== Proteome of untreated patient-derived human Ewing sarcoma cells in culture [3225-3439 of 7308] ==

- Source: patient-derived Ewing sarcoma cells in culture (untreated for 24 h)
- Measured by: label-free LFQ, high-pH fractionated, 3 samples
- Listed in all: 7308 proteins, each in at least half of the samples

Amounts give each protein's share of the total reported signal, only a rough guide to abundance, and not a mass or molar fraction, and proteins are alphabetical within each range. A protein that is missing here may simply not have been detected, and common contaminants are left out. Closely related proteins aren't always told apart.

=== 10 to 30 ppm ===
ABHD12; ABHD14B; ACOT13; ACTN2; ACVR1B; AGO1; AK6; AKT1S1; ALPL; ANAPC1; APOBEC3B; APOBEC3G.
ARAF; ARF6; ASPM; ASXL2; ATG2B; ATOX1; ATP5MJ; ATP6V1F; AURKA; BCL2; BPHL; BRCA2.
BUB1B; C2CD5; CACTIN; CANT1; CBX1; CCDC12; CCDC43; CCDC93; CD2AP; CDC27; CEP250; CHAMP1.
CHMP7; CISD2; CLCC1; CLCN6; CNBP; CNOT11; CNTNAP1; COA3; COG4; COG6; COG8; COL2A1.
COL6A1; COQ9; COX7A2; CPNE8; CREBBP; CRISPLD1; CRYZL1; CTCF; CTDSP2; DDX41; DDX50; DENND4A.
DHPS; DHRS7; DLGAP1; DLGAP5; DNAJC12; DNTTIP2; DPM1; DTD1; DUSP3; EIF4ENIF1; ELMOD2; EMC7.
EPG5; ETFDH; EXOSC9; FAHD1; FAM169A; FAR1; FOCAD; GABARAP; GABARAPL1; GABPB1; GCAT; GK/GK3.
GMPPA; GPHN; GPN1; GSK3A; HEATR6; HTATIP2; IDE; IFIT2; IFT74; IMPDH1; INA; INTS4.
IPO13; KCNE3; KDM2A; KIF22; KTI12; LEMD2; LIPA; LPL; LSG1; MAN2A1; MAP1S; MCU.
MLF2; MRPL22; MRPL4; MRPS6; MTCH1; MTCL2; MYO1B; MYOF; NAA30; NDUFA11; NDUFC2/NDUFC2-KCTD14; NDUFS5.
NEDD1; NQO2; NUCB2; NUDT14; NUDT19; NUP58; OGFR; OLFM1; OS9; OTUD6B; P4HA2; PAIP2.
PCSK2; PIGS; PLEKHM2; PLXDC2; PNKP; POLR1C; POP7; PPP1CC; PPP1R12B; PPP6R1; PPP6R2; PRPF38B.
PSEN1; PVR; RAB2B; RABEP1; RABGGTA; RAPH1; RBBP9; RDH14; RER1; REXO4; RICTOR; RSU1.
RTN4IP1; S100A10; SAMD4B; SCLY; SDAD1; SEPTIN8; SERPINB7; SFSWAP; SHCBP1; SLC20A1; SLC20A2; SLC24A2.
SLC25A22; SLC39A7; SMC5; SMG9; SNCA; SPPL2B; SPTLC2; SRA1; SRGAP2; STAU2; STRN3; SUPT4H1.
SYVN1; TAP2; TBC1D1; TES; TEX10; THUMPD3; TIMM10; TIMM8A; TMEM179B; TNIP1; TOX2; TRAPPC11.
TUBA4A; TWF2; UBE2S; UBL4A; UCHL3; UGCG; UNC13B; URB1; UTP6; VAV2; VPS33B; VPS36.
VPS52; WAC; WASF2; WDR4; WDR70; XRN1; YJU2; YY1; ZCCHC8; ZMYND8; ZNF24.